Ess1 – UPF0587 protein C2D10.03c, Schizosaccharomyces pombe [O74797]

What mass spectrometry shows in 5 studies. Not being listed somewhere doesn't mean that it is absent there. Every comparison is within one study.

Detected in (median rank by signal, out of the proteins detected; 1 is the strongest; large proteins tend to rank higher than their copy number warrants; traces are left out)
cultured cells; no. 1500 of 2400 (3 studies, 1000 to 1800)

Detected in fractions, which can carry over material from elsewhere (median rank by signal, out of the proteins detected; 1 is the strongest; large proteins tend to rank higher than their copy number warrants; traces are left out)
cultured cells, culture medium; no. 650 of 2800 (1 study)

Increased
Schizosaccharomyces pombe whole-cell lysates; phosphate-free medium for 8 h vs before starvation: 1.5x
Schizosaccharomyces pombe whole-cell lysates; phosphate-free medium for 12 h vs before starvation: 1.5x
Schizosaccharomyces pombe whole-cell lysates; phosphate-free medium for 24 h vs before starvation: 1.5x

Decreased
fission yeast p41-nmt1:slp1 cells grown in EMM; thiamine (6 h, slp1 repression) vs 0 h: 1.7x (n=4)